Title: Homo sapiens MST1R (Macrophage-stimulating protein receptor)

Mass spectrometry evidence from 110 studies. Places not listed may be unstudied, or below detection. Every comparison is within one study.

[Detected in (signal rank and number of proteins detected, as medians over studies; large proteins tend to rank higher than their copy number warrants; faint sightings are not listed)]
• PEO1 cells; rank 800 of 6300 (1 study)
• HBLAK cells; rank 600 of 2400 (1 study)
• N/TERT-1 keratinocytes; rank 1100 of 6900 (1 study)
• adrenal gland; rank 1600 of 6300 (1 study)
• EGI-1 cells; rank 1600 of 5800 (1 study)
• LS1034 cells; rank 1900 of 7900 (1 study)
• HPAC cells; rank 1700 of 6100 (1 study)
• OV81.2 cells; rank 1900 of 7200 (1 study)
• epidermis; rank 1100 of 2600 (1 study)
• jejunal enteroids; rank 2000 of 6700 (1 study)
• enteroids; rank 2000 of 6300 (1 study)
• urothelial cells; rank 2200 of 7500 (1 study)
• intestinal epithelial cell monolayers; rank 1900 of 5500 (1 study)
• RERF-LC-KJ cells; rank 1500 of 3300 (1 study)
• urothelial cells (Homo sapiens with BK polyomavirus); rank 2300 of 7500 (1 study)
• LS180 cells; rank 2900 of 11000 (1 study)
• urothelial tumor cells; rank 2000 of 3700 (1 study)
• jejunal enterocytes; rank 2600 of 6200 (1 study)
• colorectal cancer organoids; rank 2600 of 6300 (2 studies, 2100 to 3100)
• hCMEC/D3 cells; rank 1900 of 3200 (1 study)
• NCI-H292 cells; rank 2700 of 6000 (1 study)
• OV231 cells; rank 3000 of 7200 (1 study)
• AsPC-1 cells; rank 2900 of 6700 (1 study)
• epidermal keratinocytes; rank 2100 of 3400 (2 studies, 2000 to 2200)
• SU.86.86 cells; rank 3400 of 7900 (1 study)
• N/TERT keratinocytes; rank 2600 of 4700 (1 study)
• colon organoids; rank 2900 of 5400 (2 studies, 1600 to 4100)
• BT-20 cells; rank 3500 of 8100 (1 study)
• NCI-H1568 cells; rank 3300 of 7200 (1 study)
• jejunal mucosa; rank 3200 of 6400 (1 study)
• SW1463 cells; rank 3800 of 8600 (1 study)
• pancreas; rank 3300 of 6200 (1 study)
• urothelial tumoroids; rank 2600 of 3800 (1 study)
• bronchial epithelial cells; rank 3100 of 5500 (1 study)
• DU145 cells; rank 3300 of 6000 (1 study)
• Calu-3 cells (Homo sapiens with Severe acute respiratory syndrome coronavirus 2); rank 3700 of 7400 (3 studies, 3600 to 4300)
• OE33 cells; rank 2900 of 4600 (2 studies, 2400 to 3400)
• intestinal organoid monolayers (Homo sapiens with microbial community); rank 3500 of 6300 (1 study)
• bronchial epithelial cells (Homo sapiens with Severe acute respiratory syndrome-related coronavirus); rank 3200 of 5400 (1 study)
• bronchial epithelial cells (Homo sapiens with Severe acute respiratory syndrome coronavirus 2); rank 3200 of 5400 (1 study)
• Calu-3 cells; rank 3800 of 7400 (2 studies, 3700 to 3900)
• PC-3 cells; rank 3900 of 7500 (4 studies, 2900 to 5000)
• HaCaT cells; rank 4200 of 8400 (3 studies, 3700 to 5200)
• Panc 10.05 cells; rank 3400 of 5500 (1 study)
• patient-derived tumoroids; rank 3700 of 6600 (1 study)
• HaCaT cells (Homo sapiens with Human alphaherpesvirus 1); rank 3700 of 6600 (1 study)
• MCF10A cells; rank 3900 of 7300 (4 studies, 2600 to 5900)
• transplanted colon organoids; rank 3800 of 6700 (1 study)
• HCT116 cells; rank 3800 of 6700 (11 studies, middle half 3300 to 5000)
• HT-29 cells; rank 4600 of 9100 (3 studies, 4400 to 4700)
• low-grade serous ovarian carcinoma cell lines; rank 3600 of 5500 (1 study)
• SNU-C5 cells (Homo sapiens with Escherichia coli); rank 4700 of 9100 (1 study)
• T47D cells; rank 3800 of 5900 (1 study)
• SNU-C5 cells; rank 4500 of 8000 (1 study)
• KM12 cells; rank 4100 of 6700 (1 study)
• SW480 cells; rank 4500 of 7700 (4 studies, 2000 to 5900)
• PSN1 cells; rank 4800 of 8900 (1 study)
• gastric cancer cell lines; rank 4400 of 7500 (1 study)
• DLD-1 cells; rank 4900 of 8900 (3 studies, 4100 to 5200)
• KYSE-270 cells; rank 4700 of 8300 (1 study)
• KM12C cells; rank 4200 of 6800 (1 study)
• cultured breast cell line; rank 4400 of 6900 (1 study)
• OVCAR-3 cells; rank 4900 of 8700 (2 studies, 3100 to 6600)
• H441 cells; rank 4600 of 7700 (2 studies, 4400 to 4800)
• GP2d cells; rank 4200 of 6200 (1 study)
• cervical squamous cell carcinoma cells; rank 4200 of 6300 (1 study)
• MDA-MB-468 cells; rank 5500 of 11000 (1 study)
• HUVEC-CS cells; rank 4100 of 5900 (1 study)
• EBC-1 cells; rank 4500 of 7100 (1 study)
• cultured cancer cells; rank 5000 of 8300 (1 study)
• A431 cells; rank 5000 of 8000 (2 studies, 4700 to 5300)
• skin organoid epidermis; rank 4700 of 7100 (1 study)
• colon goblet cells; rank 4600 of 6800 (1 study)
• renal proximal tubular epithelial cells (Homo sapiens with BK polyomavirus); rank 4500 of 6400 (1 study)
• MFM223 and MDA-MB-231 cells; rank 4700 of 6900 (1 study)
• A549 cells; rank 5200 of 8700 (2 studies, 4900 to 5600)
• Merkel cell carcinoma xenograft tumor (Homo sapiens with Mus musculus); rank 6000 of 11000 (1 study)
• Caco-2 cells; rank 5000 of 7400 (1 study)
• Caco-2 cells (Homo sapiens with Severe acute respiratory syndrome coronavirus 2); rank 5000 of 7400 (1 study)
• NCI-H660 cells; rank 5600 of 9500 (1 study)
• SW1990 cells; rank 4900 of 7000 (1 study)
• MDA-MB-231 cells; rank 5700 of 9300 (3 studies, 4200 to 5700)
• ARPE-19 cells; rank 5600 of 8300 (1 study)
• colorectal tumor; rank 6700 of 10000 (1 study)

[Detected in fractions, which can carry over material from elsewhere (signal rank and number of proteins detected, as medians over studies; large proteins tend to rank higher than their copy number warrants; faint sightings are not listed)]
• N/TERT keratinocytes, cell surface; rank 96 of 2800 (1 study)
• HaCaT cells, cell surface; rank 110 of 1100 (1 study)
• PANC-1 cells, cell surface; rank 160 of 1400 (1 study)
• pancreatic cancer cell lines, cell surface; rank 380 of 3600 (1 study)
• A549 cells, early endosomes (Homo sapiens with Influenza A virus); rank 2100 of 7400 (1 study)
• A549 cells, late endosomes (Homo sapiens with Influenza A virus); rank 2100 of 7200 (1 study)

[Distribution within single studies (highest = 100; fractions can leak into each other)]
• endometrium cancer cell lines 100, stomach cancer cell lines 97, upper aerodigestive tract cancer cell lines 94, pancreas cancer cell lines 88, down to pleura cancer cell lines 12
• HCC1937 cells 100, HCC1954 cells 78, HCC70 cells 65, SK-BR-3 cells 52, down to LCC2 cells 27
• HCC38 cells 100, T47D cells 86, HCC1143 cells 85, BT-20 cells 72, down to CAL-51 cells 32
• MDA-MB-453 cells 100, SUM185PE cells 74, HCC1937 cells 57, MDA-MB-468 cells 38, down to HCC2157 cells 24
• SU.86.86 cells 100, KYSE-270 cells 47, TT cells 9
• HCT116 cells 100, RPE1 cells 7, HEK293T cells 6, U2OS cells 4
• HPAC cells 100, AsPC-1 cells 44, Panc 10.05 cells 27, SW1990 cells 10
• fractions of MDA-MB-231 cells: motile vesicles 100, large extracellular vesicles 60, blebbisomes 54, small extracellular vesicles 46

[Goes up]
• BRG1 knockout after 8 months vs early time point [human HCT116 colorectal cancer cells]: 1.5× (n=2)
• auxin-induced UPF1 depletion (12 h) vs DMSO [human HCT116 cells with auxin-inducible degron-tagged UPF1]: 1.7× (n=3)
• auxin-induced UPF1 depletion (15 h) vs DMSO [human HCT116 cells with auxin-inducible degron-tagged UPF1]: 1.8× (n=5)
• auxin-induced UPF1 depletion (18 h) vs DMSO [human HCT116 cells with auxin-inducible degron-tagged UPF1]: 2.2× (n=5)
• auxin-induced UPF1 depletion (24 h) vs DMSO [human HCT116 cells with auxin-inducible degron-tagged UPF1]: 2.4× (n=4)
• PHD2 and GSTP1 double knockout vs control [human HT29 colorectal cancer cells]: 1.7× (n=3)
• day 2 vs day 0 of neuronal differentiation [H9 human embryonic stem cells differentiating into induced neurons by NGN2 induction]: 1.4× (n=2)
• CD44 siRNA knockdown vs control [human MDA-MB-468 breast cancer cells]: 1.3× (n=3)
• PC3 prostate cancer cells vs benign RWPE-1 cells, both in MEM [human PC3 prostate cancer cells vs human RWPE-1 benign prostate epithelial cells]: 3.2× (n=3)

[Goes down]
• 22Rv1 prostate cancer cells vs benign RWPE-1 cells, both in MEM [human 22Rv1 prostate cancer cells vs human RWPE-1 benign prostate epithelial cells]: quantified only in RWPE-1 MEM (n=3)
• Barrett's esophagus vs normal esophagus [esophageal biopsies from humans]: 24× (n=5)
• gefitinib-resistant HCC827/GR vs parental HCC827 [human HCC827 lung adenocarcinoma cells]: 1.9× (n=3)
• indisulam (24 h) vs DMSO [human HCT116 cells]: 2.1× (n=6)
• MERS-CoV infection (24 h) vs mock [human Huh7 hepatoma cells]: 1.7× (n=3)
• day 6 vs day 0 of neuronal differentiation [H9 human embryonic stem cells differentiating into induced neurons by NGN2 induction]: 1.8× (n=2)
• day 8 vs day 0 of neuronal differentiation [H9 human embryonic stem cells differentiating into induced neurons by NGN2 induction]: 2.2× (n=2)
• day 10 vs day 0 of neuronal differentiation [H9 human embryonic stem cells differentiating into induced neurons by NGN2 induction]: 2.8× (n=2)
• day 12 vs day 0 of neuronal differentiation [H9 human embryonic stem cells differentiating into induced neurons by NGN2 induction]: 2.7× (n=2)
• apical-out suspension culture vs Matrigel culture, both in differentiation medium for 6 days [human jejunal enteroids derived from adult stem cells]: 3.8× (n=4)
• LNCaP prostate cancer cells vs benign RWPE-1 cells, both in MEM [human LNCaP prostate cancer cells vs human RWPE-1 benign prostate epithelial cells]: quantified only in RWPE-1 MEM (n=3)
• large cell neuroendocrine carcinoma vs adenocarcinoma [early-stage non-small cell lung cancer tumours]: 1.4× (n=10)
• 5 uM brequinar (7 days) vs DMSO [human PaTu-8902 pancreatic cancer cells]: 1.4× (n=3)
• JNJ-64619178 plus indisulam (96 h) vs DMSO [human PSN1 pancreatic cancer cells]: 2.7× (n=8)

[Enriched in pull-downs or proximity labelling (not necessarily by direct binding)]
• HA-calnexin pull-down vs HA tag alone, mock-infected [anti-HA pull-downs from human A549 cells constitutively expressing HA-tagged proteins]: quantified only in CNX mock (n=4)
• E273T envelope pull-down vs control pull-down [anti-FLAG pull-downs from human HaCaT keratinocytes expressing FLAG-tagged dengue virus envelope protein]: quantified only in HaCaT E273T (n=3)
• POU5F1B-HA pull-down vs GFP control [anti-HA pull-downs from human HT29 colorectal cancer cells with doxycycline-induced transgene]: quantified only in HT29 POU5F1B (n=3)
• Ac4GalNAz-labelled pull-down vs vehicle (DMSO) pull-down [streptavidin pull-downs of newly synthesized extracellular matrix proteins from human NCI-H358 lung carcinoma cells grown in decellularized rat lung scaffolds]: quantified only in scaffold Ac4GalNAz (n=3)
• basolateral biotinylated pull-down vs non-biotinylated background [NeutrAvidin pull-downs from polarized human T84 cell monolayers on transwell inserts]: 7.4× (n=4)

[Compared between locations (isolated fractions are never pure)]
• heavy EVs vs small EVs [conditioned medium of human DiFi colorectal cancer cells grown in a 3D hollow-fiber bioreactor]: quantified only in Small EVs (n=4)
• non-vesicular fraction vs small EVs [conditioned medium of human DiFi colorectal cancer cells grown in a 3D hollow-fiber bioreactor]: quantified only in Small EVs (n=4)
• MoVes vs small EVs [extracellular vesicles from human MDA-MB-231 breast cancer cells]: 2.3× higher (n=3)
• small extracellular vesicles vs cell lysate [human SW480 colorectal cancer cells]: quantified only in SW480 sEV (n=3)
• large extracellular vesicles vs cell lysate [human SW480 colorectal cancer cells]: quantified only in SW480 lEV (n=3)
• small extracellular vesicles vs cell lysate [human SW620 colorectal cancer cells]: quantified only in SW620 sEV (n=3)
• large extracellular vesicles vs cell lysate [human SW620 colorectal cancer cells]: quantified only in SW620 lEV (n=3)

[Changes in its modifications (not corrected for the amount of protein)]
• S1056 phosphorylation (Q04912): cisplatin for 24 h vs untreated, V5-CT45 cells [human OVCAR5 ovarian cancer cells]: 1.9× lower (n=4)
• S1394 phosphorylation (Q04912): Salmonella infection for 2 h vs 30 min [human HCT116 cells]: 1.7× lower (n=3)
• S1394 phosphorylation (Q04912): vvDD-IL2 vaccinia virus infection vs mock [human PANC-1 pancreatic carcinoma cells]: 2× higher (n=4)
• Y1238 phosphorylation (Q04912): regorafenib, selumetinib, vemurafenib and GDC-0994 combination vs vehicle [human SW620 colorectal carcinoma cells]: 1.5× higher (n=2)